# Uncharacterized protein (Tc00.1047053509995.20) in Trypanosoma cruzi

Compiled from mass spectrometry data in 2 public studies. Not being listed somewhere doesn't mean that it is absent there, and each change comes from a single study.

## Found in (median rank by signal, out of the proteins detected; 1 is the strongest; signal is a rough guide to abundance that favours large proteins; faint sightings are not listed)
• epimastigotes	no. 970 of 7500 (1 study)
• trypomastigotes	no. 940 of 3400 (1 study)
• amastigotes	no. 1700 of 4700 (1 study)
• cultured cells	no. 1100 of 1900 (1 study)
• cultured cells	no. 1200 of 1900 (1 study)